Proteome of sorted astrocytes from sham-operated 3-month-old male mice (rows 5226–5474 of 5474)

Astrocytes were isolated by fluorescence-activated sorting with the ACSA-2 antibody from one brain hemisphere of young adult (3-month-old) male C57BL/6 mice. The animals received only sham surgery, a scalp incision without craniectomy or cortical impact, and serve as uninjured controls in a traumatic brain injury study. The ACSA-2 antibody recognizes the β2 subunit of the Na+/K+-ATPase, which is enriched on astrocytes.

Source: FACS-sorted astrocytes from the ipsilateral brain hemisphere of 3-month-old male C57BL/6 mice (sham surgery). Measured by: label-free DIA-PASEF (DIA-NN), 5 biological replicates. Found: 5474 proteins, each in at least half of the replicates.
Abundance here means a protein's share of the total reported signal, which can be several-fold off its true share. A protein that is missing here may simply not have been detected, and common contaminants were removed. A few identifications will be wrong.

| gene | protein id | protein | amount (ppm) | detected in |
| --- | --- | --- | --- | --- |
| Hs2st1 | Q8R3H7 | Heparan sulfate 2-O-sulfotransferase 1 | 8.2 | 3/5 |
| Tspyl1 | O88852 | Testis-specific Y-encoded-like protein 1 | 8.2 | 3/5 |
| Znf532 | Q6NXK2 | Zinc finger protein 532 | 8.2 | 3/5 |
| Igf1r | Q60751 | Insulin-like growth factor 1 receptor | 8.2 | 4/5 |
| Tarbp2 | P97473 | RISC-loading complex subunit TARBP2 | 8.2 | 3/5 |
| Rtf2 | Q99K95 | Replication termination factor 2 | 8.2 | 5/5 |
| Grpel2 | O88396 | GrpE protein homolog 2, mitochondrial | 8.2 | 4/5 |
| Pmvk | Q9D1G2 | Phosphomevalonate kinase | 8.2 | 5/5 |
| Yif1b | Q9CX30 | Protein YIF1B | 8.1 | 5/5 |
| Daam1 | Q8BPM0 | Disheveled-associated activator of morphogenesis 1 | 8.1 | 3/5 |
| Rnf11 | Q9QYK7 | RING finger protein 11 | 8.1 | 3/5 |
| Zbtb7a | O88939 | Zinc finger and BTB domain-containing protein 7A | 8.1 | 3/5 |
| Mtmr3 | Q8K296 | Phosphatidylinositol-3,5-bisphosphate 3-phosphatase MTMR3 | 8.1 | 5/5 |
| Lgi1 | Q9JIA1 | Leucine-rich glioma-inactivated protein 1 | 8 | 3/5 |
| Ankrd28 | Q505D1 | Serine/threonine-protein phosphatase 6 regulatory ankyrin repeat subunit A | 8 | 5/5 |
| Rai1 | Q61818 | Retinoic acid-induced protein 1 | 8 | 4/5 |
| Slc20a1 | Q61609 | Sodium-dependent phosphate transporter 1 | 8 | 4/5 |
| Xpr1 | Q9Z0U0 | Solute carrier family 53 member 1 | 8 | 3/5 |
| Tfe3 | Q64092 | Transcription factor E3 | 8 | 4/5 |
| Psen1 | P49769 | Presenilin-1 | 8 | 3/5 |
| Fkbpl | O35450 | FK506-binding protein-like | 7.9 | 4/5 |
| Tlcd1 | Q99JT6 | TLC domain-containing protein 1 | 7.9 | 3/5 |
| Camkv | Q3UHL1 | CaM kinase-like vesicle-associated protein | 7.9 | 3/5 |
| Zscan26 | Q5RJ54 | Zinc finger and SCAN domain-containing protein 26 | 7.9 | 4/5 |
| Med12 | A2AGH6 | Mediator of RNA polymerase II transcription subunit 12 | 7.9 | 5/5 |
| Cog7 | Q3UM29 | Conserved oligomeric Golgi complex subunit 7 | 7.9 | 3/5 |
| Dis3l2 | Q8CI75 | DIS3-like exonuclease 2 | 7.9 | 3/5 |
| Aldh16a1 | Q571I9 | Aldehyde dehydrogenase family 16 member A1 | 7.8 | 3/5 |
| P2rx7 | Q9Z1M0 | P2X purinoceptor 7 | 7.8 | 4/5 |
| Ago2 | Q8CJG0 | Protein argonaute-2 | 7.8 | 4/5 |
| Unk | Q8BL48 | RING finger protein unkempt homolog | 7.8 | 3/5 |
| Cog4 | Q8R1U1 | Conserved oligomeric Golgi complex subunit 4 | 7.7 | 3/5 |
| Banp | Q8VBU8 | Protein BANP | 7.7 | 3/5 |
| Rsph3a/Rsph3b | Q3UFY4 | Radial spoke head protein 3 homolog A | 7.7 | 3/5 |
| Aplf | Q9D842 | Aprataxin and PNK-like factor | 7.7 | 3/5 |
| Kdm5b | Q80Y84 | Lysine-specific demethylase 5B | 7.7 | 4/5 |
| Pex13 | Q9D0K1 | Peroxisomal membrane protein PEX13 | 7.7 | 3/5 |
| Slc9a1 | Q61165 | Sodium/hydrogen exchanger 1 | 7.7 | 4/5 |
| Rsph1 | Q8VIG3 | Radial spoke head 1 homolog | 7.6 | 3/5 |
| Hic1 | Q9R1Y5 | Hypermethylated in cancer 1 protein | 7.6 | 5/5 |
| Pwp2 | Q8BU03 | Periodic tryptophan protein 2 homolog | 7.6 | 4/5 |
| Rps15 | P62843 | Small ribosomal subunit protein uS19 | 7.6 | 3/5 |
| Scoc | Q78YZ6 | Short coiled-coil protein | 7.6 | 5/5 |
| Tmem63b | Q3TWI9 | Mechanosensitive cation channel TMEM63B | 7.6 | 4/5 |
| Cd68 | P31996 | Macrosialin | 7.6 | 3/5 |
| Prkca | P20444 | Protein kinase C alpha type | 7.6 | 3/5 |
| Ppfibp1 | Q8C8U0 | Liprin-beta-1 | 7.5 | 3/5 |
| Sptbn2 | Q68FG2 | Spectrin beta chain | 7.5 | 3/5 |
| Smug1 | Q6P5C5 | Single-strand selective monofunctional uracil DNA glycosylase | 7.4 | 4/5 |
| Aldh1b1 | Q9CZS1 | Aldehyde dehydrogenase X, mitochondrial | 7.4 | 3/5 |
| Neo1 | P97798 | Neogenin | 7.4 | 4/5 |
| Qsox1 | Q8BND5 | Sulfhydryl oxidase 1 | 7.4 | 4/5 |
| Rgs12 | Q8CGE9 | Regulator of G-protein signaling 12 | 7.4 | 4/5 |
| Lipe | P54310 | Hormone-sensitive lipase | 7.4 | 3/5 |
| Lgals8 | Q9JL15 | Galectin-8 | 7.3 | 3/5 |
| Pip4p1 | Q3TWL2 | Type 1 phosphatidylinositol 4,5-bisphosphate 4-phosphatase | 7.3 | 3/5 |
| Zbtb33 | Q8BN78 | Transcriptional regulator Kaiso | 7.3 | 5/5 |
| Pcid2 | Q8BFV2 | PCI domain-containing protein 2 | 7.2 | 4/5 |
| Tmem143 | Q8VD26 | Transmembrane protein 143 | 7.2 | 3/5 |
| Snx24 | Q9CRB0 | Sorting nexin-24 | 7.2 | 4/5 |
| Rlig1 | A0A1W2P7E2 | RNA ligase 1 | 7.1 | 3/5 |
| Snx8 | Q8CFD4 | Sorting nexin-8 | 7.1 | 3/5 |
| Ehbp1 | Q69ZW3 | EH domain-binding protein 1 | 7.1 | 4/5 |
| Isg20 | Q9JL16 | Interferon-stimulated gene 20 kDa protein | 7.1 | 3/5 |
| Emsy | Q8BMB0 | BRCA2-interacting transcriptional repressor EMSY | 7.1 | 3/5 |
| Jakmip3 | Q5DTN8 | Janus kinase and microtubule-interacting protein 3 | 7.1 | 4/5 |
| Bbs7 | Q8K2G4 | BBSome complex member BBS7 | 7 | 3/5 |
| Eef1akmt1 | Q9CY45 | EEF1A lysine methyltransferase 1 | 7 | 3/5 |
| Apba1 | B2RUJ5 | Amyloid-beta A4 precursor protein-binding family A member 1 | 7 | 3/5 |
| Ppp4r1 | Q8K2V1 | Serine/threonine-protein phosphatase 4 regulatory subunit 1 | 7 | 5/5 |
| Kmt2c | Q8BRH4 | Histone-lysine N-methyltransferase 2C | 7 | 4/5 |
| Nin | Q61043 | Ninein | 7 | 4/5 |
| Zfyve19 | Q9DAZ9 | Abscission/NoCut checkpoint regulator | 7 | 3/5 |
| Mrpl15 | Q9CPR5 | Large ribosomal subunit protein uL15m | 7 | 3/5 |
| Dnah9 | B1AR51 | Dynein, axonemal, heavy chain 9 | 7 | 3/5 |
| Npr2 | Q6VVW5 | Atrial natriuretic peptide receptor 2 | 6.9 | 3/5 |
| Mocs1 | Q5RKZ7 | Molybdenum cofactor biosynthesis protein 1 | 6.9 | 5/5 |
| Rrp7a | Q9D1C9 | Ribosomal RNA-processing protein 7 homolog A | 6.9 | 4/5 |
| Slc24a2 | Q8BUN9 | Sodium/potassium/calcium exchanger 2 | 6.9 | 3/5 |
| Ino80c | Q8BHA0 | INO80 complex subunit C | 6.9 | 3/5 |
| Ciao3 | Q7TMW6 | Cytosolic iron-sulfur assembly component 3 | 6.9 | 3/5 |
| Ptprm | P28828 | Receptor-type tyrosine-protein phosphatase mu | 6.9 | 3/5 |
| Srr | Q9QZX7 | Serine racemase | 6.8 | 3/5 |
| Dpy19l3 | Q71B07 | Protein C-mannosyl-transferase DPY19L3 | 6.8 | 3/5 |
| Clgn | P52194 | Calmegin | 6.8 | 3/5 |
| Rpap1 | Q80TE0 | RNA polymerase II-associated protein 1 | 6.7 | 5/5 |
| Arhgef11 | Q68FM7 | Rho guanine nucleotide exchange factor 11 | 6.7 | 3/5 |
| Foxp1 | P58462 | Forkhead box protein P1 | 6.7 | 3/5 |
| Ints4 | Q8CIM8 | Integrator complex subunit 4 | 6.7 | 4/5 |
| Sap130 | Q8BIH0 | Histone deacetylase complex subunit SAP130 | 6.6 | 4/5 |
| Babam2 | Q8K3W0 | BRISC and BRCA1-A complex member 2 | 6.6 | 3/5 |
| Q9CWB7 | Q9CWB7 | Glutaredoxin-like protein C5orf63 homolog | 6.6 | 4/5 |
| Capn5 | O08688 | Calpain-5 | 6.6 | 3/5 |
| Natd1 | Q9DBW3 | Protein NATD1 | 6.6 | 3/5 |
| Hspa14 | Q99M31 | Heat shock 70 kDa protein 14 | 6.6 | 3/5 |
| AW551984 | Q8BGF0 | von Willebrand factor A domain-containing protein 5A | 6.6 | 3/5 |
| Cd82 | P40237 | CD82 antigen | 6.6 | 3/5 |
| Shoc2 | O88520 | Leucine-rich repeat protein SHOC-2 | 6.5 | 3/5 |
| Clxn | Q9D3N2 | Calaxin | 6.5 | 3/5 |
| Ube2b | P63147 | Ubiquitin-conjugating enzyme E2 B | 6.5 | 3/5 |
| Crtc1 | Q68ED7 | CREB-regulated transcription coactivator 1 | 6.5 | 3/5 |
| Tubgcp4 | Q9D4F8 | Gamma-tubulin complex component 4 | 6.5 | 3/5 |
| Nrbf2 | Q8VCQ3 | Nuclear receptor-binding factor 2 | 6.5 | 4/5 |
| Smad5 | P97454 | Mothers against decapentaplegic homolog 5 | 6.4 | 4/5 |
| Ptgr1 | Q91YR9 | Prostaglandin reductase 1 | 6.4 | 3/5 |
| Plch2 | A2AP18 | 1-phosphatidylinositol 4,5-bisphosphate phosphodiesterase eta-2 | 6.4 | 3/5 |
| Ccm2 | Q8K2Y9 | Cerebral cavernous malformations protein 2 homolog | 6.4 | 3/5 |
| Fv4 | P11370 | Retrovirus-related Env polyprotein from Fv-4 locus | 6.3 | 3/5 |
| Ccnyl1 | D3YUJ3 | Cyclin-Y-like protein 1 | 6.3 | 3/5 |
| Exoc3l4 | Q6DIA2 | Exocyst complex component 3-like protein 4 | 6.3 | 3/5 |
| Spice1 | Q8C804 | Spindle and centriole-associated protein 1 | 6.3 | 3/5 |
| Cttnbp2nl | Q99LJ0 | CTTNBP2 N-terminal-like protein | 6.3 | 4/5 |
| Adrm1 | Q9JKV1 | Proteasomal ubiquitin receptor ADRM1 | 6.3 | 3/5 |
| Ap5z1 | Q3U829 | AP-5 complex subunit zeta-1 | 6.3 | 3/5 |
| Lzts2 | Q91YU6 | Leucine zipper putative tumor suppressor 2 | 6.2 | 3/5 |
| Ociad2 | Q9D8W7 | OCIA domain-containing protein 2 | 6.2 | 3/5 |
| Kif5c | P28738 | Kinesin heavy chain isoform 5C | 6.1 | 3/5 |
| Zmynd11 | Q8R5C8 | Zinc finger MYND domain-containing protein 11 | 6.1 | 3/5 |
| Ptprf | A2A8L5 | Receptor-type tyrosine-protein phosphatase F | 6.1 | 4/5 |
| Gucy1a1 | Q9ERL9 | Guanylate cyclase soluble subunit alpha-1 | 6.1 | 4/5 |
| Rabl2 | E9Q9D5 | Rab-like protein 2A | 6.1 | 3/5 |
| Mblac1 | Q8BWY4 | Metallo-beta-lactamase domain-containing protein 1 | 6.1 | 5/5 |
| Retreg1 | Q8VE91 | Reticulophagy regulator 1 | 6.1 | 3/5 |
| Cert1 | Q9EQG9 | Ceramide transfer protein | 6.1 | 3/5 |
| Rps19bp1 | Q8C6B9 | Active regulator of SIRT1 | 6.1 | 3/5 |
| Rfc1 | P35601 | Replication factor C subunit 1 | 6.1 | 3/5 |
| Gabrg1 | Q9R0Y8 | Gamma-aminobutyric acid receptor subunit gamma-1 | 6.1 | 3/5 |
| Kifap3 | P70188 | Kinesin-associated protein 3 | 6 | 3/5 |
| Ints11 | Q9CWS4 | Integrator complex subunit 11 | 6 | 3/5 |
| Gan | Q8CA72 | Gigaxonin | 6 | 4/5 |
| Sipa1l2 | Q80TE4 | Signal-induced proliferation-associated 1-like protein 2 | 6 | 5/5 |
| Ccdc51 | Q3URS9 | Mitochondrial potassium channel | 6 | 3/5 |
| Etfbkmt | Q80ZM3 | Electron transfer flavoprotein beta subunit lysine methyltransferase | 6 | 3/5 |
| Aatf | Q9JKX4 | Protein AATF | 6 | 4/5 |
| Senp7 | Q8BUH8 | Sentrin-specific protease 7 | 6 | 3/5 |
| Dph5 | Q9CWQ0 | Diphthine methyl ester synthase | 5.9 | 3/5 |
| Tmem222 | Q8BVA2 | Transmembrane protein 222 | 5.9 | 3/5 |
| Mrpl34 | Q99N91 | Large ribosomal subunit protein bL34m | 5.9 | 3/5 |
| Svil | Q8K4L3 | Supervillin | 5.9 | 3/5 |
| Etnk1 | Q9D4V0 | Ethanolamine kinase 1 | 5.8 | 3/5 |
| Gemin5 | Q8BX17 | Gem-associated protein 5 | 5.8 | 3/5 |
| Ptcd2 | Q8R3K3 | Pentatricopeptide repeat-containing protein 2, mitochondrial | 5.8 | 3/5 |
| Tex10 | Q3URQ0 | Testis-expressed protein 10 | 5.8 | 3/5 |
| Cntnap2 | Q9CPW0 | Contactin-associated protein-like 2 | 5.8 | 3/5 |
| Rab27a | Q9ERI2 | Ras-related protein Rab-27A | 5.8 | 3/5 |
| Sclt1 | G5E861 | Sodium channel and clathrin linker 1 | 5.8 | 3/5 |
| Arhgef26 | D3YYY8 | Rho guanine nucleotide exchange factor 26 | 5.7 | 3/5 |
| Taok3 | Q8BYC6 | Serine/threonine-protein kinase TAO3 | 5.6 | 3/5 |
| Lpcat2 | Q8BYI6 | Lysophosphatidylcholine acyltransferase 2 | 5.6 | 3/5 |
| Kmt2d | Q6PDK2 | Histone-lysine N-methyltransferase 2D | 5.6 | 3/5 |
| Brap | Q99MP8 | BRCA1-associated protein | 5.6 | 4/5 |
| Ireb2 | Q811J3 | Iron-responsive element-binding protein 2 | 5.6 | 3/5 |
| Pi4kb | Q8BKC8 | Phosphatidylinositol 4-kinase beta | 5.5 | 3/5 |
| Cfap251 | E9Q743 | Cilia- and flagella-associated protein 251 | 5.5 | 3/5 |
| Nhsl1 | Q8CAF4 | NHS-like protein 1 | 5.4 | 3/5 |
| Man2a1 | P27046 | Alpha-mannosidase 2 | 5.4 | 4/5 |
| Rpusd3 | Q14AI6 | Mitochondrial mRNA pseudouridine synthase Rpusd3 | 5.4 | 3/5 |
| Keap1 | Q9Z2X8 | Kelch-like ECH-associated protein 1 | 5.4 | 3/5 |
| Cbx6 | Q9DBY5 | Chromobox protein homolog 6 | 5.3 | 3/5 |
| Uggt2 | E9Q4X2 | UDP-glucose:glycoprotein glucosyltransferase 1 | 5.3 | 3/5 |
| Polg2 | Q9QZM2 | DNA polymerase subunit gamma-2 | 5.3 | 3/5 |
| Ankrd44 | B2RXR6 | Serine/threonine-protein phosphatase 6 regulatory ankyrin repeat subunit B | 5.3 | 3/5 |
| Kmt2a | P55200 | Histone-lysine N-methyltransferase 2A | 5.3 | 3/5 |
| Stx2 | Q00262 | Syntaxin-2 | 5.3 | 3/5 |
| Ednrb | P48302 | Endothelin receptor type B | 5.3 | 3/5 |
| Fkbp14 | P59024 | Peptidyl-prolyl cis-trans isomerase FKBP14 | 5.3 | 3/5 |
| Pop1 | Q8K205 | Processing of 1, ribonuclease P/MRP family, (S. cerevisiae) | 5.3 | 5/5 |
| Scyl2 | Q8CFE4 | SCY1-like protein 2 | 5.2 | 4/5 |
| Hoga1 | Q9DCU9 | 4-hydroxy-2-oxoglutarate aldolase, mitochondrial | 5.2 | 3/5 |
| Acacb | E9Q4Z2 | Acetyl-CoA carboxylase 2 | 5.2 | 3/5 |
| Ripk1 | Q60855 | Receptor-interacting serine/threonine-protein kinase 1 | 5.2 | 4/5 |
| Supt20h | Q7TT00 | Transcription factor SPT20 homolog | 5.1 | 3/5 |
| Gdpd2 | Q9ESM6 | Glycerophosphoinositol inositolphosphodiesterase GDPD2 | 5.1 | 4/5 |
| Arf2 | Q8BSL7 | ADP-ribosylation factor 2 | 5 | 4/5 |
| Cep95 | Q8BVV7 | Centrosomal protein of 95 kDa | 5 | 4/5 |
| Mkrn1 | Q9QXP6 | E3 ubiquitin-protein ligase makorin-1 | 5 | 3/5 |
| Mideas | E9Q2I4 | Mitotic deacetylase associated SANT domain protein | 5 | 4/5 |
| Asap1 | Q9QWY8 | Arf-GAP with SH3 domain, ANK repeat and PH domain-containing protein 1 | 4.9 | 4/5 |
| Atg2b | Q80XK6 | Autophagy-related protein 2 homolog B | 4.9 | 3/5 |
| Retreg3 | Q9CQV4 | Reticulophagy regulator 3 | 4.9 | 4/5 |
| Dusp23 | Q6NT99 | Dual specificity protein phosphatase 23 | 4.8 | 3/5 |
| Bcap29 | Q61334 | B-cell receptor-associated protein 29 | 4.8 | 3/5 |
| Prr12 | E9PYL2 | Proline-rich protein 12 | 4.8 | 3/5 |
| Ptprg | Q05909 | Receptor-type tyrosine-protein phosphatase gamma | 4.8 | 3/5 |
| Hdac8 | Q8VH37 | Histone deacetylase 8 | 4.8 | 3/5 |
| Rab32 | Q9CZE3 | Ras-related protein Rab-32 | 4.7 | 3/5 |
| Zswim8 | Q3UHH1 | Zinc finger SWIM domain-containing protein 8 | 4.7 | 3/5 |
| Gprin1 | Q3UNH4 | G protein-regulated inducer of neurite outgrowth 1 | 4.7 | 3/5 |
| Akirin2 | B1AXD8 | Akirin-2 | 4.6 | 3/5 |
| Mrpl20 | Q9CQL4 | Large ribosomal subunit protein bL20m | 4.6 | 4/5 |
| Rdh13 | Q8CEE7 | Retinol dehydrogenase 13 | 4.6 | 3/5 |
| Kcnc3 | Q63959 | Voltage-gated potassium channel KCNC3 | 4.5 | 3/5 |
| Fam13c | Q9DBR2 | Protein FAM13C | 4.5 | 3/5 |
| Plxnb3 | Q9QY40 | Plexin-B3 | 4.4 | 3/5 |
| Sidt2 | Q8CIF6 | SID1 transmembrane family member 2 | 4.4 | 4/5 |
| Anks1b | Q8BIZ1 | Ankyrin repeat and sterile alpha motif domain-containing protein 1B | 4.4 | 3/5 |
| Pla2g4a | P47713 | Cytosolic phospholipase A2 | 4.3 | 3/5 |
| Rnf25 | Q9QZR0 | E3 ubiquitin-protein ligase RNF25 | 4.3 | 3/5 |
| Taok2 | Q6ZQ29 | Serine/threonine-protein kinase TAO2 | 4.3 | 3/5 |
| Ift57 | Q8BXG3 | Intraflagellar transport protein 57 homolog | 4.3 | 3/5 |
| Ank2 | Q8C8R3 | Ankyrin-2 | 4.3 | 3/5 |
| Fam151b | D3YUE4 | Protein FAM151B | 4.2 | 3/5 |
| Hid1 | Q8R1F6 | Protein HID1 | 4.2 | 3/5 |
| Rpl7l1 | Q9D8M4 | Large ribosomal subunit protein uL30-like 1 | 4.2 | 3/5 |
| Foxj3 | Q8BUR3 | Forkhead box protein J3 | 4.2 | 3/5 |
| Ppp2r1b | Q7TNP2 | Serine/threonine-protein phosphatase 2A 65 kDa regulatory subunit A beta isoform | 4.1 | 3/5 |
| Scara3 | Q8C850 | Scavenger receptor class A member 3 | 4.1 | 3/5 |
| Ift20 | Q61025 | Intraflagellar transport protein 20 homolog | 4.1 | 3/5 |
| Plekhg1 | A0A5F8MPP0 | Pleckstrin homology domain containing, family G (with RhoGef domain) member 1 | 4.1 | 3/5 |
| Msto1 | Q2YDW2 | Protein misato homolog 1 | 4.1 | 5/5 |
| Myrf | Q3UR85 | Myelin regulatory factor | 4 | 3/5 |
| Higd1a | Q9JLR9 | HIG1 domain family member 1A, mitochondrial | 4 | 3/5 |
| Fhip2a | Q8CDM8 | FHF complex subunit HOOK interacting protein 2A | 4 | 3/5 |
| Acp3 | Q8CE08 | Prostatic acid phosphatase | 4 | 3/5 |
| Gemin8 | Q8BHE1 | Gem-associated protein 8 | 4 | 3/5 |
| Med6 | Q921D4 | Mediator of RNA polymerase II transcription subunit 6 | 4 | 3/5 |
| Xylt1 | Q811B1 | Xylosyltransferase 1 | 4 | 3/5 |
| Ascc3 | E9PZJ8 | Activating signal cointegrator 1 complex subunit 3 | 4 | 5/5 |
| Rasal2 | D3YUS5 | RAS protein activator like 2 | 4 | 3/5 |
| R3hdm1 | E9Q9Q2 | R3H domain containing 1 | 4 | 3/5 |
| B4galt1 | P15535 | Beta-1,4-galactosyltransferase 1 | 4 | 3/5 |
| Dpp10 | Q6NXK7 | Inactive dipeptidyl peptidase 10 | 3.9 | 4/5 |
| Chchd1 | Q9CQA6 | Small ribosomal subunit protein mS37 | 3.9 | 3/5 |
| Plekha2 | Q9ERS5 | Pleckstrin homology domain-containing family A member 2 | 3.8 | 3/5 |
| Ankrd26 | Q811D2 | Ankyrin repeat domain-containing protein 26 | 3.8 | 3/5 |
| Dbx2 | F8VQH7 | Homeobox protein DBX2 | 3.8 | 3/5 |
| Tmem167a | Q9CR64 | Protein kish-A | 3.8 | 3/5 |
| Kif3b | Q61771 | Kinesin-like protein KIF3B | 3.7 | 3/5 |
| Sepsecs | Q6P6M7 | O-phosphoseryl-tRNA(Sec) selenium transferase | 3.6 | 3/5 |
| Znf668 | Q8K2R5 | Zinc finger protein 668 | 3.6 | 3/5 |
| Bbs2 | Q9CWF6 | BBSome complex member BBS2 | 3.6 | 3/5 |
| Nfkb2 | Q9WTK5 | Nuclear factor NF-kappa-B p100 subunit | 3.6 | 4/5 |
| Dhx35 | A2ACQ1 | Probable ATP-dependent RNA helicase DHX35 | 3.5 | 3/5 |
| Herc2 | Q4U2R1 | E3 ubiquitin-protein ligase HERC2 | 3.3 | 3/5 |
| Coq8b | Q566J8 | Atypical kinase COQ8B, mitochondrial | 3.3 | 3/5 |
| Eif2b1 | Q99LC8 | Translation initiation factor eIF2B subunit alpha | 3.3 | 3/5 |
| Dnajb13 | Q80Y75 | DnaJ homolog subfamily B member 13 | 3.2 | 3/5 |
| Dvl2 | Q60838 | Segment polarity protein dishevelled homolog DVL-2 | 3.2 | 3/5 |
| Irs1 | P35569 | Insulin receptor substrate 1 | 3.2 | 3/5 |
| Cdh10 | P70408 | Cadherin-10 | 3.2 | 3/5 |
| Sirt4 | Q8R216 | NAD-dependent protein lipoamidase sirtuin-4, mitochondrial | 3.1 | 3/5 |
| Rpgrip1l | Q8CG73 | Protein fantom | 3.1 | 3/5 |
| Abca7 | Q91V24 | ATP-binding cassette sub-family A member 7 | 3.1 | 4/5 |
| Sphk2 | Q9JIA7 | Sphingosine kinase 2 | 3 | 3/5 |
| Rint1 | Q8BZ36 | RAD50-interacting protein 1 | 2.9 | 3/5 |
| Tle4 | Q62441 | Transducin-like enhancer protein 4 | 2.9 | 3/5 |
| Vps50 | Q8CI71 | Syndetin | 2.8 | 3/5 |
| Esrra | O08580 | Steroid hormone receptor ERR1 | 2.3 | 3/5 |
| Madd | Q80U28 | MAP kinase-activating death domain protein | 1.9 | 3/5 |